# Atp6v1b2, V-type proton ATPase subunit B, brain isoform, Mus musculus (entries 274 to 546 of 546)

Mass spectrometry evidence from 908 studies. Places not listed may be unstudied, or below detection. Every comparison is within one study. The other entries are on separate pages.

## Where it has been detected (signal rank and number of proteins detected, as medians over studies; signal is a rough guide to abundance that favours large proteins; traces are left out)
* gastric epithelial cells | no. 1100 of 4400 (1 study)
* lymph node T cells | no. 1400 of 7000 (1 study)
* superior mesenteric artery | no. 830 of 2400 (1 study)
* preCFU-E bone marrow progenitors | no. 1100 of 4400 (1 study)
* mammary tumor cells | no. 870 of 2700 (1 study)
* T cells | no. 1200 of 5100 (4 studies, 1100 to 1700)
* colon (Mus musculus with Citrobacter rodentium) | no. 1200 of 4700 (1 study)
* Hoxb8 progenitor cells | no. 1200 of 4800 (1 study)
* prostate | no. 950 of 3100 (2 studies, 790 to 1100)
* colon | no. 1100 of 3700 (10 studies, middle half 770 to 1200)
* rectus femoris muscle | no. 920 of 2700 (1 study)
* skin fibroblasts | no. 1300 of 5400 (1 study)
* Hepa 1-6 cells | no. 1400 of 6100 (2 studies, 1000 to 1800)
* primary myoblasts | no. 1300 of 5000 (2 studies, 1100 to 1500)
* Th2 cells | no. 1600 of 7200 (2 studies, 1200 to 1900)
* liver | no. 1300 of 4800 (83 studies, middle half 1100 to 1500)
* spleen T cells | no. 1100 of 3300 (1 study)
* γδT17 cells | no. 1500 of 6100 (1 study)
* LLC cells | no. 1400 of 5500 (1 study)
* calvarial osteoblasts | no. 1300 of 4800 (1 study)
* hepatocytes | no. 1500 of 6600 (3 studies, 1100 to 2100)
* right ventricle | no. 1300 of 4800 (4 studies, 1000 to 1700)
* T-cell blasts | no. 1200 of 4100 (1 study)
* cornea | no. 650 of 1100 (1 study)
* muscle satellite cells | no. 1000 of 2700 (1 study)
* bone marrow inflammatory monocytes | no. 1600 of 6700 (1 study)
* left ventricle | no. 1300 of 4700 (6 studies, 680 to 1800)
* right atrium | no. 1400 of 5500 (2 studies, 1000 to 1900)
* naive CD8+ T cells | no. 1300 of 4700 (2 studies, 1200 to 1500)
* MPC3 cells | no. 990 of 2500 (1 study)
* mesangial cells | no. 1200 of 3500 (1 study)
* kidney glomerulus | no. 1800 of 8800 (1 study)
* reticulocytes | no. 880 of 2000 (1 study)
* pre-B cells | no. 1100 of 3000 (2 studies, 960 to 1200)
* EpH4 cells | no. 860 of 1800 (1 study)
* small intestine | no. 1600 of 6000 (2 studies, 1400 to 1700)
* aorta | no. 1200 of 3600 (5 studies, 570 to 1600)
* soleus muscle | no. 1400 of 4500 (6 studies, 960 to 1700)
* muscle | no. 1200 of 3500 (1 study)
* cecal submucosal edema | no. 950 of 2100 (1 study)
* left atrium | no. 1500 of 5300 (2 studies, 1100 to 1900)
* RIL-175 cells | no. 920 of 1900 (1 study)
* muscle stem cells | no. 1600 of 5900 (2 studies, 1300 to 2000)
* MH22a cells | no. 1700 of 6300 (1 study)
* colonic mucus | no. 830 of 1500 (1 study)
* Pfa1 embryonic fibroblasts | no. 940 of 1900 (1 study)
* LSK hematopoietic stem and progenitor cells | no. 840 of 1500 (1 study)
* heart | no. 1400 of 3900 (29 studies, middle half 1300 to 1500)
* tibialis anterior muscle | no. 1100 of 2500 (2 studies, 920 to 1200)
* skeletal muscle | no. 1300 of 3500 (14 studies, middle half 1000 to 1400)
* KP-1 cells | no. 1300 of 3600 (1 study)
* back skin | no. 1300 of 3600 (1 study)
* primary hepatocytes | no. 1600 of 4900 (2 studies, 1300 to 1900)
* colon enterocytes | no. 880 of 1500 (1 study)
* lung tumor-derived cells | no. 970 of 1800 (1 study)
* hippocampal graft (Homo sapiens with Mus musculus) | no. 2000 of 7600 (1 study)
* tail tendon | no. 1100 of 2300 (1 study)
* trachea | no. 780 of 1100 (1 study)
* activated T cells | no. 1100 of 2300 (1 study)
* renal proximal tubule cells | no. 1100 of 2000 (1 study)
* cardiomyocytes | no. 1600 of 3900 (2 studies, 1200 to 2000)
* muscle-tendon junction | no. 1500 of 3400 (1 study)
* ascites | no. 980 of 1500 (2 studies, 690 to 1300)
* gastrocnemius muscle | no. 1500 of 3400 (5 studies, 700 to 1700)
* KPK cells | no. 1600 of 3700 (1 study)
* triceps brachii muscle | no. 1200 of 2000 (1 study)
* lung adenocarcinoma cells | no. 2000 of 5500 (1 study)
* heart infarct border zone | no. 1500 of 2900 (1 study)
* colon absorptive progenitor cells | no. 1100 of 1600 (1 study)
* aortic root | no. 1400 of 2400 (1 study)
* quadriceps muscle | no. 1900 of 4200 (2 studies, 1700 to 2100)
* pancreatic epithelial cells | no. 2200 of 5400 (1 study)
* tendon | no. 1700 of 3000 (2 studies, 1100 to 2200)

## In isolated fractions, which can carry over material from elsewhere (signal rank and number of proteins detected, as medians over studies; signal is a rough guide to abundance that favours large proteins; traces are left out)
* RAW264.7 cells, phagosomes | no. 17 of 2800 (1 study)
* hippocampus, FACS-sorted mossy fiber synaptosomes | no. 24 of 2400 (1 study)
* bone marrow-derived dendritic cells, phagosomes | no. 24 of 2300 (1 study)
* brain, synaptoneurosomes | no. 36 of 4300 (1 study)
* cortical neuron neurites, neurites | no. 45 of 4500 (1 study)
* brain, synaptic vesicles | no. 40 of 3100 (1 study)
* cortical neurons, membranes | no. 35 of 1900 (1 study)
* bone marrow-derived macrophages, phagosomes | no. 45 of 2100 (1 study)
* kidney, integral membranes | no. 45 of 1700 (1 study)
* hippocampus, cytosol | no. 96 of 7800 (1 study)
* cerebral cortex, synaptosomes | no. 77 of 4800 (3 studies, 37 to 100)
* cerebral cortex, cytosol | no. 100 of 8200 (1 study)
* cortical neuron soma, soma | no. 92 of 5800 (1 study)
* cerebral cortex, synaptoneurosomes | no. 90 of 5500 (2 studies, 79 to 100)
* brain, membranes | no. 74 of 3700 (4 studies, 69 to 96)
* striatum synaptosomes, synaptosomes | no. 67 of 2500 (1 study)
* kidney, extracted fraction | no. 64 of 2300 (1 study)
* hippocampus, P2 membrane fraction | no. 73 of 2900 (1 study)
* hippocampus, synaptosomes | no. 88 of 3900 (6 studies, 64 to 210)
* hippocampus, synaptic membranes | no. 77 of 2900 (1 study)
* spinal cord, insoluble fraction | no. 90 of 3800 (1 study)
* brain, amyloid plaques | no. 39 of 610 (1 study)
* hippocampus, soluble fraction | no. 62 of 1500 (1 study)
* synaptosomes | no. 78 of 2300 (2 studies, 77 to 80)
* cerebral cortex, synaptic fraction | no. 68 of 1700 (1 study)
* prefrontal cortex, synaptic membranes | no. 110 of 3100 (1 study)
* retina, membranes | no. 100 of 2600 (2 studies, 52 to 160)
* striatum, extracellular vesicles | no. 58 of 790 (1 study)
* MH-S cells, extracellular vesicles | no. 140 of 4300 (1 study)
* cerebellum, synaptic membranes | no. 120 of 3000 (1 study)
* striatum, synaptic membranes | no. 110 of 2700 (2 studies, 78 to 140)
* RAW264.7 osteoclast-like cells, extracellular vesicles | no. 54 of 610 (1 study)
* brain, synaptosomes | no. 95 of 1800 (1 study)
* cerebellar neurons, axons | no. 76 of 1100 (1 study)
* retina outer nuclear layer, outer nuclear layer | no. 130 of 3200 (1 study)
* brain, mitochondria | no. 120 of 2400 (3 studies, 87 to 340)
* gonadal white adipocytes, culture medium | no. 200 of 6900 (1 study)
* B16-F1 cells, extracellular vesicles | no. 93 of 1500 (1 study)
* striatum, synaptic mitochondria | no. 79 of 1000 (1 study)
* inferior colliculus, synaptosome-enriched P2 fraction | no. 180 of 4700 (1 study)
* forebrain, integral membranes | no. 120 of 1900 (1 study)
* kidney, nuclear extract | no. 250 of 7200 (1 study)
* retina photoreceptor segments, photoreceptor segments | no. 170 of 3000 (1 study)
* striatum, synaptosomes | no. 200 of 4300 (2 studies, 140 to 260)
* cortical neurons, axons | no. 110 of 1100 (1 study)
* MIN6 cells, culture medium | no. 110 of 1100 (1 study)
* brain and spinal cord, myelin | no. 220 of 4400 (1 study)
* brain, extracellular vesicles | no. 120 of 1300 (5 studies, 54 to 270)
* hippocampus, plaque penumbra 2 | no. 78 of 440 (1 study)
* macrophages, ribosomes | no. 140 of 1400 (1 study)
* TKE2 cells, extracellular vesicles | no. 140 of 1200 (1 study)
* B16-F10 cells, extracellular vesicles | no. 170 of 1500 (1 study)
* bone marrow, cytoplasm | no. 370 of 7300 (1 study)
* GT1-7 cells, light organelle pellet | no. 260 of 3500 (1 study)
* bone marrow-derived macrophages, culture medium | no. 160 of 1200 (1 study)
* striatum, crude synaptosomes | no. 140 of 830 (1 study)
* placenta, extracellular vesicles | no. 170 of 1200 (1 study)
* cerebral cortex, synaptic membranes | no. 160 of 1100 (1 study)
* bone marrow-derived macrophages, extracellular vesicles | no. 150 of 830 (1 study)
* cortical cultures, culture medium | no. 260 of 2500 (1 study)
* cortical cultures, culture medium (Mus musculus with Human alphaherpesvirus 1) | no. 270 of 2600 (1 study)
* bone marrow, membranes | no. 520 of 8500 (1 study)
* lung, nuclear extract | no. 480 of 7400 (1 study)
* GT1-7 cells, mitochondria | no. 330 of 3400 (1 study)
* bone marrow neutrophils, neutrophil extracellular traps | no. 400 of 4600 (1 study)
* frontal cortex, synaptosomes | no. 340 of 3000 (1 study)
* RAW264.7 cells, extracellular vesicles | no. 190 of 930 (1 study)
* adipocytes, extracellular vesicles | no. 260 of 1800 (1 study)
* B16-F1R2 cells, extracellular vesicles | no. 260 of 1500 (1 study)
* brain, myelin | no. 200 of 840 (4 studies, 83 to 340)
* bone marrow neutrophils, neutrophil extracellular traps (Mus musculus with SFTS virus) | no. 500 of 4200 (1 study)
* T-cell blasts, exosomes | no. 440 of 3100 (1 study)
* spleen, integral membranes | no. 370 of 2200 (1 study)
* dental epithelium, cytoplasm | no. 220 of 790 (1 study)
* kidney tubular epithelial cells, mitochondria | no. 310 of 1400 (1 study)
* bone marrow c-Kit+ cells, culture medium | no. 280 of 1000 (1 study)
* primary myoblasts, cytoplasm | no. 550 of 3800 (1 study)
* stem cells, chromatin | no. 590 of 4300 (1 study)
* neocortex, polysomes | no. 410 of 2000 (1 study)
* embryonic stem cells, cytosol | no. 540 of 3300 (1 study)
* cancer-associated fibroblasts, culture medium | no. 550 of 3400 (1 study)
* embryonic fibroblasts, cytoplasm | no. 450 of 2000 (1 study)
* fibroblasts, culture medium | no. 460 of 1900 (2 studies, 270 to 650)
* liver, cytoplasm | no. 860 of 6600 (1 study)
* neocortex, 80S ribosomes | no. 510 of 2200 (1 study)
* brain, nucleus | no. 590 of 3100 (1 study)
* MC3T3-E1 cells, matrix vesicles | no. 440 of 1600 (1 study)
* J774 macrophages, light membranes | no. 600 of 3100 (1 study)
* astrocytes, culture medium | no. 640 of 3400 (1 study)
* liver, post-nuclear supernatant | no. 690 of 3800 (1 study)
* hepatic stellate cells, membranes | no. 690 of 3900 (1 study)
* kidney, mitochondria | no. 450 of 1600 (1 study)
* SCLC cells, extracellular vesicles | no. 570 of 2300 (1 study)
* embryonic fibroblasts, membranes | no. 750 of 3700 (1 study)
* iKras PDAC cells, OOPS organic phase | no. 650 of 2600 (1 study)
* hepatic stellate cells, cytosol | no. 750 of 3100 (1 study)
* 9091 pancreatic cancer cells, culture medium | no. 710 of 2700 (1 study)
* E0771 LM2 cells, plasma membrane | no. 800 of 3300 (1 study)
* dermal microvascular endothelial cells, extracellular vesicles | no. 800 of 3300 (1 study)
* small intestinal epithelial cells, membranes | no. 1100 of 6400 (1 study)
* C2C12 cells, nucleus | no. 1100 of 5800 (1 study)
* embryonic stem cells, nucleus | no. 1100 of 5400 (2 studies, 1000 to 1100)
* heart, decellularized extracellular matrix | no. 760 of 2600 (1 study)
* brain microvessels, microvascular fragments | no. 1400 of 9100 (1 study)
* pancreatic cancer cells, culture medium | no. 780 of 2800 (1 study)
* liver, nuclear extract | no. 1200 of 6500 (1 study)
* tail tendon, soluble fraction | no. 760 of 2500 (1 study)
* C2C12 cells, cytoplasm | no. 1300 of 6900 (1 study)
* mesothelial cells, membranes | no. 1200 of 6000 (1 study)
* T-cell blasts, T-cell immunological synaptosomes | no. 950 of 3300 (1 study)
* brown adipocytes, mitochondria | no. 940 of 3200 (1 study)
* heart left ventricle, soluble fraction | no. 1300 of 5500 (1 study)
* mesothelial cells, cytosol | no. 1100 of 4200 (1 study)
* heart, membranes | no. 1300 of 4900 (1 study)
* brown adipose tissue, mitochondria | no. 1300 of 4300 (1 study)
* embryonic stem cells, chromatin | no. 2100 of 7900 (1 study)

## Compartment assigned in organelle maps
* cytoplasm | liver

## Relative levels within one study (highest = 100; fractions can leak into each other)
* brain 100, kidney 54, liver 13
* kidney 100, lung 38, thymus 16, spleen 16
* cultured microglia 100, BV-2 cells 98, microglia 18
* brain 100, kidney 64, liver 20
* brain 100, kidney 56, bone marrow 16, gonadal adipose tissue 14, down to small intestine 3
* dorsal spinal cord 100, sciatic nerve 43, paw skin 30, dorsal root ganglion 27
* fractions of neural stem cells: cytosol 100, whole 59, nucleus 16
* cone photoreceptors 100, rod photoreceptors 93, retina 27
* fractions of 4T1 cells: 2800 g pellet 100, large extracellular vesicles 74, blebbisomes 71, small extracellular vesicles 51, down to motile vesicles 28

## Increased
* trametinib plus nintedanib (7 days) vs untreated [secreted proteins in concentrated culture supernatant of mouse 9091 pancreatic cancer cells]: 1.9x (n=3)
* high-fat diet vs normal chow diet [aorta arch of adult male Ldlr-/- mice]: 2.2x (n=5)
* angiotensin II infusion vs saline [aorta segments of adult male Ldlr-/- mice]: 1.7x (n=48)
* high-fat diet vs regular chow diet, 3 months [aorta of Ldlr-deficient mice]: 3.9x (n=4)
* high-fat diet vs regular chow diet, 6 months [aorta of Ldlr-deficient mice]: 5.4x (n=4)
* 4 weeks vs 1 week of age [brain of C57BL/6J mice]: 2.5x (n=9)
* cold (6 °C) for 3 days vs thermoneutrality (30 °C) [crude mitochondrial fraction from brown adipose tissue of adult mice]: quantified only in cold 3 d (n=3)
* cold (6 °C) for 7 days vs thermoneutrality (30 °C) [crude mitochondrial fraction from brown adipose tissue of adult mice]: quantified only in cold 7 d (n=3)
* A30P alpha-synuclein transgenic vs wild type, at 18 months of age [cerebrospinal fluid of mice]: 2.1x (n=6)
* DSS colitis day 10 vs healthy [decellularized extracellular matrix of colon from mice]: 1.8x (n=5)
* DSS colitis day 80 vs healthy [decellularized extracellular matrix of colon from mice]: 1.8x (n=5)
* 8 weeks high-fat diet vs 8 weeks regular chow [epididymal visceral white adipose tissue of mice]: 2.9x (n=5)
* 4 weeks high-fat diet then 4 weeks chow vs 8 weeks regular chow [epididymal visceral white adipose tissue of mice]: 3x (n=5)
* Elp3 knockout vs control, both with 50 nM rapamycin [mouse EPP2 pancreatic cancer cells with doxycycline-induced Cas9]: 1.5x (n=5)
* medium from Atg7 knockout adipocytes vs medium from wild type adipocytes, both on high-fat diet [medium conditioned for 24 h by gonadal white adipose tissue adipocytes from high-fat-diet-fed mice]: 1.6x (n=4)
* day 4 neutrophils vs day 0 progenitors, control cells [neutrophils differentiated from mouse Hoxb8 cells for 4 days vs mouse Hoxb8 cell-derived progenitors, before differentiation]: 3.8x (n=3)
* Pam3CSK4 priming then transfected Kdo2-lipid A vs untreated [immortalized bone-marrow-derived macrophages from mice]: 1.5x (n=3)
* 4 weeks vs 1 week of age [kidney of C57BL/6J mice]: 2.2x (n=10)
* MYC-driven hepatocellular carcinoma (MYC on) vs normal liver (MYC off) [liver of LAP-tTA/tetO-MYC mice]: 3.9x (n=9)
* high-fat diet vs regular chow diet, 6 months [liver of Ldlr-deficient mice]: 1.8x (n=6)
* liver-specific Lonp1 knockout vs wild type [liver of mice]: 2.5x (n=3)
* old (19-21 months) vs young adult (3-4 months) [liver of mice]: 1.6x (n=5)
* hepatocyte-specific Atg7 knockout vs control [cytoplasmic fraction of livers from 3-month-old C57BL/6 mice]: 1.9x
* fast food-mimicking diet vs low-fat diet, both at 22 °C for 24 weeks [liver of adult male mice]: 1.5x (n=6)
* osmotic stress (sucrose 450 mosm/L, 24 h) vs control medium, both mock transfected [mouse embryonic fibroblast (MEF) cells]: 1.6x (n=5)
* Mettl9 knockout vs wild type [neural stem cells differentiated in culture from mouse E14 embryonic stem cells]: 1.7x (n=3)
* postnatal day 15 vs day 10 [oocytes isolated from mouse ovaries]: 1.9x (n=6)
* beta-cell Vps41 knockout vs floxed control [pancreatic islets of female mice]: 1.5x (n=3)
* 24 h 2D culture of primary hepatocytes vs whole liver [primary hepatocytes isolated from liver of adult male C57BL/6NTac mice and 2D-cultured vs liver of adult male C57BL/6NTac mice]: 3.7x (n=8)
* imiquimod with vehicle gel vs vehicle gel only [back skin of adult mice]: 1.7x (n=6)
* human aromatase overexpression (AROM+) vs wild type [testis of 11-month-old male mice]: 2x (n=3)
* high-fat diet vs control diet [visceral white adipose tissue of adult male C57BL/6 mice]: 1.7x (n=6)
* high-fat diet in low responders vs control diet [visceral white adipose tissue of adult male C57BL/6 mice]: 1.7x (n=6)

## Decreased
* low-quality vs standard-quality feeder layer, medium at 16 h [conditioned medium of lethally irradiated mouse 3T3-J2 fibroblast feeder cells]: 9.4x (n=3)
* Fa2h knockout vs wild type, at 13 months of age [myelin purified from brains of mice]: 1.8x (n=3)
* aged vs postnatal day 25 [brain of mice]: 3.9x (n=3)
* wild-type C. rodentium-attached cells (6 dpi) vs uninfected [EpCAM+ colonic epithelial cells sorted from distal colon of C57BL/6 mice]: 1.4x (n=3)
* wild-type Citrobacter rodentium infection vs uninfected [intestinal epithelial cells isolated from the colon of mice]: 1.3x (n=2)
* unilateral ureteral obstruction vs sham operation [kidney of adult mice]: 3.1x (n=5)
* 8F mini-oocytes (day 21) vs in vivo fully grown oocytes [oocyte-like cells (mini-oocytes) induced in culture from mouse embryonic stem cells vs fully grown oocytes collected from ovaries of mice]: 1.9x (n=3)
* valinomycin with oleic acid vs valinomycin alone [mouse NIH-3T3 fibroblasts]: 1.5x (n=3)

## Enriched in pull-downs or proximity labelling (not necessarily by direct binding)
* Nex-TurboID vs wild type without TurboID [streptavidin pull-downs of biotinylated proteins from brain of adult mice]: 2.7x (n=3)
* HA-ATP6V1B2 pull-down vs empty vector control [anti-HA pull-downs from SV40-immortalized mouse embryonic fibroblasts]: 10x (n=4)
* LysoTag lysosome IP vs mock IP, wild-type VPS35 [anti-HA pull-downs from immortalized mouse embryonic fibroblasts]: 24x (n=6)
* LysoTag lysosome IP vs mock IP, VPS35 D620N [anti-HA pull-downs from immortalized mouse embryonic fibroblasts]: 25x (n=6)
* LysoTag lysosome IP vs mock IP [anti-HA pull-downs from homozygous VPS35 D620N knock-in mouse embryonic fibroblasts]: 16x (n=6)
* LysoTag (L+) lysosome IP vs control (L-) IP [lysosome immunoprecipitates from liver of adult mice]: 41x (n=3)
* TMEM192-3xHA anti-HA LysoIP vs untagged background, cells expressing human APOE3 [anti-HA lysosome immunoprecipitates from mouse Neuro-2a neuroblastoma cells]: 10x (n=3)
* TMEM192-3xHA anti-HA LysoIP vs untagged background, cells expressing human APOE4 [anti-HA lysosome immunoprecipitates from mouse Neuro-2a neuroblastoma cells]: 23x (n=3)
* wild-type Cplx4 peptide pull-down vs SNARE-binding-deficient mutant Cplx4 peptide pull-down [Cplx4 peptide affinity purifications from detergent extracts of adult mouse retina]: 3.3x (n=6, technical repeats)
* APEX2 labeling vs APEX2-negative control [streptavidin pull-downs from striatum of adult mice with APEX2 expressed in dopaminergic neurons]: 8.5x (n=4)

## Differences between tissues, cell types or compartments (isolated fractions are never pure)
* MoVes vs small EVs [extracellular vesicles from mouse 4T1 breast cancer cells]: 1.6x lower (n=3)
* MoVes vs large EVs [extracellular vesicles from mouse 4T1 breast cancer cells]: 3x lower (n=3)
* brain capillary fraction vs whole brain lysate [Mus musculus]: 3.6x lower (n=4)
* isolated brain endothelial cells vs full brain tissue [Mus musculus]: 8.3x lower (n=4)
* dorsal spinal cord vs dorsal root ganglia [Mus musculus]: 3.6x higher (n=6)
* heart vs skeletal muscle [Mus musculus]: 1.5x higher (n=4)
* kidney vs brain [Mus musculus]: 1.9x lower (n=2)
* kidney vs brain [Mus musculus]: 1.6x lower (n=2)
* kidney vs liver, ZT4 [Mus musculus nuclear extract]: 6.4x higher (n=3)
* kidney vs liver, ZT7 [Mus musculus nuclear extract]: 10x higher (n=3)
* kidney vs liver, ZT10 [Mus musculus nuclear extract]: 7.3x higher (n=3)
* liver vs brain [Mus musculus]: 8x lower (n=2)
* liver vs brain [Mus musculus]: 5.2x lower (n=2)
* lung vs kidney [Mus musculus]: 3x lower (n=3)
* lung vs liver, ZT7 [Mus musculus nuclear extract]: 3.7x higher (n=3)
* nucleus vs whole cell input [mouse neural stem cells]: 3.6x lower (n=4)
* nucleus vs cytosol [mouse neural stem cells]: 6.2x lower (n=4)
* TIS vs parental cell lysate [Mus musculus T-cell blasts]: 2x higher (n=3)
* exosomes vs parental cell lysate [Mus musculus T-cell blasts]: 10x higher (n=3)
* TIS vs parental cell lysate [Mus musculus T-cell blasts]: 4.8x higher (n=3)
* exosomes vs parental cell lysate [Mus musculus T-cell blasts]: 1.6x higher (n=3)
* tendon vs central muscle [soleus muscle of mice, dissected into parts]: 2.5x lower (n=4)
* tendon vs muscle-tendon junction [soleus muscle of mice, dissected into parts]: 1.8x lower (n=4)